# Pseudomonas putida opdC, Histidine-specific outer membrane porin D

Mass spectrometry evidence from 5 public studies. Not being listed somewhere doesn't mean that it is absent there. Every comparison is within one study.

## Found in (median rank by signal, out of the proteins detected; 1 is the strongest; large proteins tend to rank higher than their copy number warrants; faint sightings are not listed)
cultured cells — rank 1200 of 2300 (4 studies, 900 to 2300)

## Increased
Pseudomonas putida KT2440 strain HGL0638 cultured in M9 glucose medium | isoprenol vs no isoprenol | 3.1x (n=3)
Pseudomonas putida KT2440 strain HGL0640 cultured in M9 glucose medium | isoprenol vs no isoprenol | 19x (n=3)
rhamnolipid-producing Pseudomonas putida JAG1 (KT2440 derivative) cells grown in M9 mineral medium | acetate vs glucose as sole carbon source | 7.2x (n=5)

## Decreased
Pseudomonas putida KT2440 cells in early exponential growth | 0.2 mM NaF vs no NaF in crcB deletion | 1.5x (n=3)